**PE P-18:0_18:0**

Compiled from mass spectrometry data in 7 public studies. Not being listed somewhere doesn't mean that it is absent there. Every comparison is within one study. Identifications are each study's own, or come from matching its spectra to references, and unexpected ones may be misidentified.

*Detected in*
* whole body (Haemonchus contortus); 1 study
* MCF-7 cells (Homo sapiens); 1 study
* T-47D cells (Homo sapiens); 1 study
* A549 cells (Homo sapiens); 1 study
* bone marrow-derived macrophages (Mus musculus); 1 study
* ear skin (Mus musculus); 1 study
* spleen (Myotis lucifugus); 1 study
* spleen (Myotis lucifugus with Pseudogymnoascus destructans); 1 study

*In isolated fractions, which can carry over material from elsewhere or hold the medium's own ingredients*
* heart, mitochondria (Mus musculus); 1 study

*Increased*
* doxycycline vs no doxycycline, full-length NRF2 construct [human A549 lung cancer cells with doxycycline-inducible NRF2 shRNA and rescue construct]: 1.5× (n=4)
* full-length NRF2 vs luciferase construct, both with doxycycline [human A549 lung cancer cells with doxycycline-inducible NRF2 shRNA and rescue construct]: 1.5× (n=4)
* TLR2 ligand (48 h) vs untreated [bone marrow-derived macrophages from male C57BL/6J mice]: 2.3× (n=4)
* TLR4 ligand (48 h) vs untreated [bone marrow-derived macrophages from male C57BL/6J mice]: 1.9× (n=4)
* TLR7 ligand (48 h) vs untreated [bone marrow-derived macrophages from male C57BL/6J mice]: 3.5× (n=4)
* TLR9 ligand (48 h) vs untreated [bone marrow-derived macrophages from male C57BL/6J mice]: 3.8× (n=4)
* TLR7 ligand (48 h) vs no ligand, both preloaded with acetylated LDL [bone marrow-derived macrophages from male C57BL/6J mice]: 1.8× (n=4)
* TLR7 ligand (24 h) vs untreated [bone marrow-derived macrophages differentiated in culture from C57BL/6J mice]: 1.7× (n=4)
* TLR2 ligand (48 h) vs untreated [bone marrow-derived macrophages differentiated in culture from C57BL/6J mice]: 2.9× (n=4)
* TLR4 ligand (48 h) vs untreated [bone marrow-derived macrophages differentiated in culture from C57BL/6J mice]: 2.2× (n=4)
* TLR7 ligand (48 h) vs untreated [bone marrow-derived macrophages differentiated in culture from C57BL/6J mice]: 3.6× (n=4)
* TLR9 ligand (48 h) vs untreated [bone marrow-derived macrophages differentiated in culture from C57BL/6J mice]: 2.9× (n=4)
* TLR2 ligand (48 h) vs untreated, wild type [bone marrow-derived macrophages from C57BL/6J mice]: 2.4× (n=4)
* TLR4 ligand (48 h) vs untreated, wild type [bone marrow-derived macrophages from C57BL/6J mice]: 2× (n=4)
* TLR2 ligand (48 h) vs untreated, TRIF knockout [bone marrow-derived macrophages from C57BL/6J mice]: 2.1× (n=4)
* TLR3 ligand (48 h) vs untreated, TRIF knockout [bone marrow-derived macrophages from C57BL/6J mice]: 1.8× (n=4)
* TLR4 ligand (48 h) vs untreated, TRIF knockout [bone marrow-derived macrophages from C57BL/6J mice]: 2.1× (n=3)
* TLR2 ligand (48 h) vs untreated [bone marrow-derived macrophages from C57BL/6J mice]: 2× (n=4)
* TLR4 ligand (48 h) vs untreated [bone marrow-derived macrophages from C57BL/6J mice]: 1.9× (n=4)
* TLR7 ligand (48 h) vs untreated [bone marrow-derived macrophages from C57BL/6J mice]: 2.4× (n=4)
* TLR9 ligand (48 h) vs untreated [bone marrow-derived macrophages from C57BL/6J mice]: 2.2× (n=4)
* TLR4 ligand (48 h) vs untreated, in MyD88 knockout [bone marrow-derived macrophages from C57BL/6J mice]: 1.7× (n=4)
* TLR4 ligand vs untreated [bone marrow-derived macrophages from C57BL/6J mice, wild-type]: 2.6× (n=4)
* TLR4 ligand plus interferon-gamma vs untreated [bone marrow-derived macrophages from C57BL/6J mice, wild-type]: 2× (n=4)
* TLR4 ligand vs untreated, in IFNAR knockout cells [bone marrow-derived macrophages from C57BL/6J mice, IFNAR knockout]: 2.1× (n=4)
* TLR4 ligand plus interferon-gamma vs untreated, in IFNAR knockout cells [bone marrow-derived macrophages from C57BL/6J mice, IFNAR knockout]: 1.9× (n=4)